## Mus musculus Zfp397 (Zinc finger protein 397)

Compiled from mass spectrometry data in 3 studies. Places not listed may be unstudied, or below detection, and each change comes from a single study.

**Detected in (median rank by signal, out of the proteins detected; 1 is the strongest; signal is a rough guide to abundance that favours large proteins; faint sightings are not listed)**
- B cells  #4500 of 7500 (1 study)

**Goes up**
- Ndufs4 knockout vs non-targeting control [allograft tumors of mouse melanoma cells grown in C57BL/6 mice]: 1.4-fold (n=4)

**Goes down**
- TLR9 ligand added vs none, in wild-type B cells stimulated with anti-IgM and anti-CD40 [splenic CD23+ B cells from mice, purified and stimulated in vitro]: 1.4-fold (n=4)
- TLR9 ligand added vs none, in Rock1 knockout B cells stimulated with anti-IgM and anti-CD40 [splenic CD23+ B cells from mice, purified and stimulated in vitro]: 1.5-fold (n=4)

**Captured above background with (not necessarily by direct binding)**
- TELS1-V5-GFP induced pull-down vs uninduced control pull-down [GFP-trap pull-downs from mouse embryonic stem cells carrying inducible TELS1-V5-GFP]: quantified only in TELS1 induced (n=2)